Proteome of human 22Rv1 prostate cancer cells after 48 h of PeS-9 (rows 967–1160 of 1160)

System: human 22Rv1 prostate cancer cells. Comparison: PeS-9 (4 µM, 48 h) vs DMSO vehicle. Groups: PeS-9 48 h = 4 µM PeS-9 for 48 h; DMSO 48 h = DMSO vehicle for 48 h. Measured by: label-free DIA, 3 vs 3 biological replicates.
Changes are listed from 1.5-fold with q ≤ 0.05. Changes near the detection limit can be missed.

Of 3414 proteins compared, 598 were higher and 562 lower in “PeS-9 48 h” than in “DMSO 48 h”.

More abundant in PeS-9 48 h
* GAPDH – Glyceraldehyde-3-phosphate dehydrogenase | 1.6×
* PBDC1 – Protein PBDC1 | 1.6×
* COX7A2 – Cytochrome c oxidase subunit 7A2, mitochondrial | 1.6×
* FARSB – Phenylalanine--tRNA ligase beta subunit | 1.6×
* LSM2 – U6 snRNA-associated Sm-like protein LSm2 | 1.6×
* RPL8 – Large ribosomal subunit protein uL2 | 1.6×
* SYNGR2 – Synaptogyrin-2 | 1.5×
* SLC25A24 – Mitochondrial adenyl nucleotide antiporter SLC25A24 | 1.5×
* HSPA1A/HSPA1B – Heat shock 70 kDa protein 1A | 1.5×
* TMCO1 – Calcium load-activated calcium channel | 1.5×
* VPS37A – Vacuolar protein sorting-associated protein 37A | 1.5×
* XPNPEP3 – Xaa-Pro aminopeptidase 3 | 1.5×
* TXNL1 – Thioredoxin-like protein 1 | 1.5×
* KPNB1 – Importin subunit beta-1 | 1.5×
* PPP1R2/PPP1R2B – Protein phosphatase inhibitor 2 | 1.5×
* SFXN1 – Sideroflexin-1 | 1.5×
* SSRP1 – FACT complex subunit SSRP1 | 1.5×
* SNU13 – NHP2-like protein 1 | 1.5×
* RPL6 – Large ribosomal subunit protein eL6 | 1.5×
* TBCB – Tubulin-folding cofactor B | 1.5×
* MYO1C – Unconventional myosin-Ic | 1.5×
* PPP1CA – Serine/threonine-protein phosphatase PP1-alpha catalytic subunit | 1.5×
* EPPK1 – Epiplakin | 1.5×
* CDC37 – Hsp90 co-chaperone Cdc37 | 1.5×
* RPL36 – Large ribosomal subunit protein eL36 | 1.5×
* VCL – Vinculin | 1.5×
* OTUB1 – Ubiquitin thioesterase OTUB1 | 1.5×
* RO60 – RNA-binding protein RO60 | 1.5×
* TALDO1 – Transaldolase | 1.5×
* CRYZ – Quinone oxidoreductase | 1.5×
* PSME2 – Proteasome activator complex subunit 2 | 1.5×
* HNRNPD – Heterogeneous nuclear ribonucleoprotein D0 | 1.5×
* PFN2 – Profilin-2 | 1.5×
* PSMB6 – Proteasome subunit beta type-6 | 1.5×
* VTA1 – Vacuolar protein sorting-associated protein VTA1 homolog | 1.5×
* CHMP4B – Charged multivesicular body protein 4b | 1.5×
* CCAR2 – Cell cycle and apoptosis regulator protein 2 | 1.5×
* PCMT1 – Protein-L-isoaspartate(D-aspartate) O-methyltransferase | 1.5×
* ENO1 – Alpha-enolase | 1.5×
* CCT5 – T-complex protein 1 subunit epsilon | 1.5×
* NUCB2 – Nucleobindin-2 | 1.5×
* FN1 – Fibronectin | 1.5×
* DCPS – m7GpppX diphosphatase | 1.5×
* PSMD12 – 26S proteasome non-ATPase regulatory subunit 12 | 1.5×
* GBA1 – Lysosomal acid glucosylceramidase | 1.5×
* AP1G2 – AP-1 complex subunit gamma-like 2 | 1.5×
* H3-7 – Histone H3-7 | 1.5×
* RPL9 – Large ribosomal subunit protein uL6 | 1.5×
* ALDH3A2 – Aldehyde dehydrogenase family 3 member A2 | 1.5×
* FN3K – Fructosamine-3-kinase | 1.5×
* SNX6 – Sorting nexin-6 | 1.5×
* NACA – Nascent polypeptide-associated complex subunit alpha, muscle-specific form | 1.5×
* DUSP3 – Dual specificity protein phosphatase 3 | 1.5×
* RPL19 – Large ribosomal subunit protein eL19 | 1.5×
* ARPC3 – Actin-related protein 2/3 complex subunit 3 | 1.5×
* CFL2 – Cofilin-2 | 1.5×
* USP5 – Ubiquitin carboxyl-terminal hydrolase 5 | 1.5×
* SRSF5 – Serine/arginine-rich splicing factor 5 | 1.5×
* RPL23 – Large ribosomal subunit protein uL14 | 1.5×
* NRF1 – Nuclear respiratory factor 1 | 1.5×
* PAICS – Bifunctional phosphoribosylaminoimidazole carboxylase/phosphoribosylaminoimidazole succinocarboxamide synthetase | 1.5×
* GSS – Glutathione synthetase | 1.5×
* ACSL1 – Long-chain-fatty-acid--CoA ligase 1 | 1.5×
* RAB5B – Ras-related protein Rab-5B | 1.5×
* AASDHPPT – L-aminoadipate-semialdehyde dehydrogenase-phosphopantetheinyl transferase | 1.5×
* ATP6V1C1 – V-type proton ATPase subunit C 1 | 1.5×
* SLC25A22 – Mitochondrial glutamate carrier 1 | 1.5×
* MTPN – Myotrophin | 1.5×
* SLC3A2 – Amino acid transporter heavy chain SLC3A2 | 1.5×
* RPS16 – Small ribosomal subunit protein uS9 | 1.5×
* COLGALT1 – Procollagen galactosyltransferase 1 | 1.5×
* MANF – Mesencephalic astrocyte-derived neurotrophic factor | 1.5×
* PHB2 – Prohibitin-2 | 1.5×

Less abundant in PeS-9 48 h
* RNF5 – E3 ubiquitin-protein ligase RNF5 | 1.6×
* STMN1 – Stathmin | 1.6×
* NOC4L – Nucleolar complex protein 4 homolog | 1.6×
* PDZD11 – PDZ domain-containing protein 11 | 1.6×
* CIZ1 – Cip1-interacting zinc finger protein | 1.6×
* PTGR2 – Prostaglandin reductase 2 | 1.6×
* STRBP – Spermatid perinuclear RNA-binding protein | 1.6×
* METTL1 – tRNA (guanine-N(7)-)-methyltransferase | 1.6×
* WDR46 – WD repeat-containing protein 46 | 1.6×
* EXOSC7 – Exosome complex component RRP42 | 1.6×
* ACOT2/ACOT1 – Acyl-coenzyme A thioesterase 2, mitochondrial | 1.6×
* ATOX1 – Copper transport protein ATOX1 | 1.6×
* PWP1 – Periodic tryptophan protein 1 homolog | 1.6×
* CPSF2 – Cleavage and polyadenylation specificity factor subunit 2 | 1.6×
* SLAIN2 – SLAIN motif-containing protein 2 | 1.6×
* SCAF1 – Splicing factor, arginine/serine-rich 19 | 1.6×
* SPATS2 – Spermatogenesis-associated serine-rich protein 2 | 1.6×
* RCC1L – RCC1-like G exchanging factor-like protein | 1.6×
* NDUFS8 – NADH dehydrogenase [ubiquinone] iron-sulfur protein 8, mitochondrial | 1.6×
* HDGFL2 – Hepatoma-derived growth factor-related protein 2 | 1.6×
* ANKLE2 – Ankyrin repeat and LEM domain-containing protein 2 | 1.6×
* PKN1 – Serine/threonine-protein kinase N1 | 1.6×
* KPNA1 – Importin subunit alpha-5 | 1.6×
* CPSF7 – Cleavage and polyadenylation specificity factor subunit 7 | 1.6×
* SDAD1 – Protein SDA1 homolog | 1.6×
* CNN3 – Calponin-3 | 1.6×
* DDX52 – Probable ATP-dependent RNA helicase DDX52 | 1.6×
* ZNF598 – E3 ubiquitin-protein ligase ZNF598 | 1.6×
* TONSL – Tonsoku-like protein | 1.6×
* GINS4 – DNA replication complex GINS protein SLD5 | 1.6×
* TAF4 – Transcription initiation factor TFIID subunit 4 | 1.6×
* PHF10 – PHD finger protein 10 | 1.6×
* GPATCH8 – G patch domain-containing protein 8 | 1.6×
* POM121C/POM121 – Nuclear envelope pore membrane protein POM 121C | 1.6×
* PLRG1 – Pleiotropic regulator 1 | 1.6×
* FBXO28 – F-box only protein 28 | 1.6×
* ADAM15 – Disintegrin and metalloproteinase domain-containing protein 15 | 1.6×
* SIN3A – Paired amphipathic helix protein Sin3a | 1.6×
* RBMY1B – RNA-binding motif protein, Y chromosome, family 1 member B | 1.6×
* TRIR – Telomerase RNA component interacting RNase | 1.6×
* KIF21A – Kinesin-like protein KIF21A | 1.6×
* FAU – Ubiquitin-like FUBI-ribosomal protein eS30 fusion protein | 1.6×
* RBM34 – RNA-binding protein 34 | 1.6×
* MIDEAS – Mitotic deacetylase-associated SANT domain protein | 1.6×
* RDH13 – Retinol dehydrogenase 13 | 1.6×
* UBE2T – Ubiquitin-conjugating enzyme E2 T | 1.6×
* POLR1E – DNA-directed RNA polymerase I subunit RPA49 | 1.6×
* SCRIB – Protein scribble homolog | 1.6×
* ZNF326 – DBIRD complex subunit ZNF326 | 1.6×
* AATF – Protein AATF | 1.6×
* ING1 – Inhibitor of growth protein 1 | 1.6×
* TFG – Protein TFG | 1.6×
* PAK1/PAK2 – Serine/threonine-protein kinase PAK 1 | 1.6×
* RRP1 – Ribosomal RNA processing protein 1 homolog A | 1.6×
* ARPC2 – Actin-related protein 2/3 complex subunit 2 | 1.6×
* ADAM10 – Disintegrin and metalloproteinase domain-containing protein 10 | 1.6×
* CMTR1 – Cap-specific mRNA (nucleoside-2'-O-)-methyltransferase 1 | 1.6×
* KHDRBS1 – KH domain-containing, RNA-binding, signal transduction-associated protein 1 | 1.6×
* DHX30 – ATP-dependent RNA helicase DHX30 | 1.6×
* GOLGA5 – Golgin subfamily A member 5 | 1.6×
* ZNF638 – Zinc finger protein 638 | 1.6×
* MPHOSPH10 – U3 small nucleolar ribonucleoprotein protein MPP10 | 1.6×
* ETFDH – Electron transfer flavoprotein-ubiquinone oxidoreductase, mitochondrial | 1.6×
* SMARCA4 – SWI/SNF-related matrix-associated actin-dependent regulator of chromatin subfamily A member 4 | 1.6×
* MRPS31 – Small ribosomal subunit protein mS31 | 1.6×
* PEG10 – Retrotransposon-derived protein PEG10 | 1.6×
* PTRH1 – Peptidyl-tRNA hydrolase | 1.6×
* TCOF1 – Treacle protein | 1.6×
* PDAP1 – 28 kDa heat- and acid-stable phosphoprotein | 1.6×
* STX8 – Syntaxin-8 | 1.6×
* TBRG4 – FAST kinase domain-containing protein 4 | 1.6×
* FUT11 – GDP-fucose protein O-fucosyltransferase 4 | 1.6×
* ZBTB10 – Zinc finger and BTB domain-containing protein 10 | 1.6×
* SLBP – Histone RNA hairpin-binding protein | 1.6×
* MED13L – Mediator of RNA polymerase II transcription subunit 13-like | 1.6×
* ABCB8 – Mitochondrial potassium channel ATP-binding subunit | 1.6×
* DNTTIP2 – Deoxynucleotidyltransferase terminal-interacting protein 2 | 1.6×
* NOP14 – Nucleolar protein 14 | 1.6×
* PNPT1 – Polyribonucleotide nucleotidyltransferase 1, mitochondrial | 1.6×
* USP42 – Ubiquitin carboxyl-terminal hydrolase 42 | 1.6×
* KIF11 – Kinesin-like protein KIF11 | 1.6×
* HDHD5 – Haloacid dehalogenase-like hydrolase domain-containing 5 | 1.6×
* CGN – Cingulin | 1.6×
* GLS – Glutaminase kidney isoform, mitochondrial | 1.5×
* RBMX – RNA-binding motif protein, X chromosome | 1.5×
* SLC12A2 – Solute carrier family 12 member 2 | 1.5×
* LACTB2 – Endoribonuclease LACTB2 | 1.5×
* HAX1 – HCLS1-associated protein X-1 | 1.5×
* SSX2 – Protein SSX2 | 1.5×
* IK – Protein Red | 1.5×
* NDUFA1 – NADH dehydrogenase [ubiquinone] 1 alpha subcomplex subunit 1 | 1.5×
* TK1 – Thymidine kinase, cytosolic | 1.5×
* GPATCH4 – G patch domain-containing protein 4 | 1.5×
* FKBP9 – Peptidyl-prolyl cis-trans isomerase FKBP9 | 1.5×
* TIMELESS – Protein timeless homolog | 1.5×
* METTL3 – N(6)-adenosine-methyltransferase catalytic subunit METTL3 | 1.5×
* UBR5 – E3 ubiquitin-protein ligase UBR5 | 1.5×
* EHMT2 – Histone-lysine N-methyltransferase EHMT2 | 1.5×
* HNRNPM – Heterogeneous nuclear ribonucleoprotein M | 1.5×
* PSIP1 – PC4 and SFRS1-interacting protein | 1.5×
* DHX38 – Pre-mRNA-splicing factor ATP-dependent RNA helicase PRP16 | 1.5×
* ITPR3 – Inositol 1,4,5-trisphosphate-gated calcium channel ITPR3 | 1.5×
* NDUFA7 – NADH dehydrogenase [ubiquinone] 1 alpha subcomplex subunit 7 | 1.5×
* NCAPD2 – Condensin complex subunit 1 | 1.5×
* RFC1 – Replication factor C subunit 1 | 1.5×
* NOL9 – Polynucleotide 5'-hydroxyl-kinase NOL9 | 1.5×
* CIAPIN1 – Anamorsin | 1.5×
* CTCF – Transcriptional repressor CTCF | 1.5×
* SARS2 – Serine--tRNA ligase, mitochondrial | 1.5×
* SMAP – Small acidic protein | 1.5×
* UTP3 – Something about silencing protein 10 | 1.5×
* RSBN1L – Lysine-specific demethylase RSBN1L | 1.5×
* MRPL39 – Large ribosomal subunit protein mL39 | 1.5×
* BORCS6 – BLOC-1-related complex subunit 6 | 1.5×
* IQSEC2 – IQ motif and SEC7 domain-containing protein 2 | 1.5×
* CASK – Peripheral plasma membrane protein CASK | 1.5×
* PIH1D1 – PIH1 domain-containing protein 1 | 1.5×
* ARFGEF3 – Brefeldin A-inhibited guanine nucleotide-exchange protein 3 | 1.5×
* TSPYL2 – Testis-specific Y-encoded-like protein 2 | 1.5×
* WRNIP1 – ATPase WRNIP1 | 1.5×
* SEC16A – Protein transport protein Sec16A | 1.5×